== Rattus norvegicus Nop58 (Nucleolar protein 58) ==

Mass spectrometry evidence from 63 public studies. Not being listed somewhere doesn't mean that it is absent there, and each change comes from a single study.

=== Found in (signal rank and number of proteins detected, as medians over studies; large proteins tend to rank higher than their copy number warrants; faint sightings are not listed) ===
- heart primordium  rank 290 of 7200 (1 study)
- R28 cells  rank 390 of 4200 (1 study)
- primitive heart tube  rank 510 of 7100 (1 study)
- INS-1 cells  rank 520 of 5000 (1 study)
- thymus  rank 530 of 3800 (1 study)
- INS-1 832/13 cells  rank 610 of 3200 (1 study)
- astrocytes  rank 710 of 3700 (1 study)
- submandibular gland  rank 920 of 4700 (1 study)
- cardiomyocyte-neuron co-culture  rank 720 of 2500 (1 study)
- prostate  rank 920 of 3900 (1 study)
- NR8383 cells  rank 970 of 3700 (2 studies, 880 to 1100)
- RCS cells  rank 1000 of 3400 (1 study)
- atrial cardiomyocytes  rank 1200 of 4400 (1 study)
- spleen  rank 910 of 2600 (1 study)
- bone marrow mesenchymal stromal cells  rank 1500 of 7300 (1 study)
- cortical neurons  rank 1100 of 3300 (2 studies, 1000 to 1100)
- PC12 cells  rank 1300 of 3600 (1 study)
- cultured neuronal cells  rank 1800 of 6300 (1 study)
- biotube graft  rank 930 of 1600 (1 study)
- lung  rank 1900 of 5100 (3 studies, 1500 to 3600)
- liver  rank 1600 of 3600 (6 studies, 840 to 1900)
- cerebellum molecular layer  rank 1900 of 5100 (1 study)
- heart ventricle  rank 1200 of 2100 (1 study)
- cardiomyocytes  rank 1900 of 4700 (2 studies, 1300 to 2600)
- colon  rank 1200 of 1800 (1 study)
- neurointermediate lobe of pituitary  rank 2400 of 7400 (2 studies, 2000 to 2900)
- ovary  rank 1400 of 2400 (1 study)
- kidney tubules  rank 2300 of 5900 (1 study)
- glomerulus  rank 2300 of 6200 (1 study)
- kidney  rank 2200 of 5100 (5 studies, 1700 to 3000)
- medial amygdala  rank 2100 of 4500 (1 study)
- testis  rank 1700 of 2900 (3 studies, 1600 to 2100)
- Sertoli cells  rank 2100 of 4400 (1 study)
- lateral septum  rank 2000 of 3800 (1 study)
- brain  rank 2100 of 3900 (3 studies, 2000 to 4100)
- INS-1E cells  rank 3400 of 10000 (1 study)
- skeletal muscle  rank 2000 of 3400 (1 study)
- cerebellar white matter  rank 2500 of 4900 (1 study)
- oligodendrocyte precursor cells  rank 2100 of 3400 (1 study)
- spinal cord  rank 2800 of 6200 (3 studies, 2200 to 4000)
- hippocampus  rank 2600 of 4800 (5 studies, 1600 to 4100)
- nucleus accumbens  rank 3000 of 5900 (2 studies, 2400 to 3700)
- medial prefrontal cortex  rank 2700 of 4500 (1 study)
- right atrium  rank 3100 of 5700 (1 study)
- right ventricle  rank 3000 of 5300 (1 study)
- trigeminal ganglion  rank 3000 of 4800 (1 study)
- left ventricle  rank 3200 of 5400 (1 study)
- spermatids  rank 2900 of 4200 (1 study)
- left atrium  rank 3300 of 5600 (1 study)
- spermatocytes  rank 3000 of 4300 (1 study)
- heart  rank 3900 of 6700 (1 study)

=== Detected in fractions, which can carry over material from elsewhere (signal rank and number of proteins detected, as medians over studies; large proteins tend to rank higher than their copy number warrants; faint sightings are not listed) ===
- forebrain, nucleus  rank 150 of 850 (1 study)
- INS-1E cells, nucleus  rank 750 of 9300 (1 study)
- cardiomyocytes, membranes and myofilaments  rank 340 of 1500 (1 study)
- L6 myoblasts, membranes  rank 720 of 6200 (1 study)
- spermatids, manchette  rank 440 of 1700 (1 study)
- liver, microsomes  rank 1000 of 5400 (1 study)
- INS-1E cells, membranes  rank 1500 of 9300 (1 study)

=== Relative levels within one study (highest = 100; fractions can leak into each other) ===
- spleen 100, testis 43, lung 41, liver 41, down to brain 18
- fractions of INS-1E cells: nucleus 100, membranes 26, whole 9, cytoplasm 4

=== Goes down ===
- cryoapplication spinal cord injury site vs intact (15 h), in spinal cord of adult Sprague-Dawley rats: 2.4× (n=2)

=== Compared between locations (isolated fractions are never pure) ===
- defect callus with scaffold vs contralateral bone, diabetic rats, 21 days, in femoral bone tissue of rats: 1.5× lower (n=4)
- cytoplasm vs total lysate, in Rattus norvegicus INS-1E cells: 3.7× lower (n=3)
- membrane fraction vs total lysate, in Rattus norvegicus INS-1E cells: 2.3× higher (n=3)
- nucleus vs total lysate, in Rattus norvegicus INS-1E cells: 10× higher (n=3)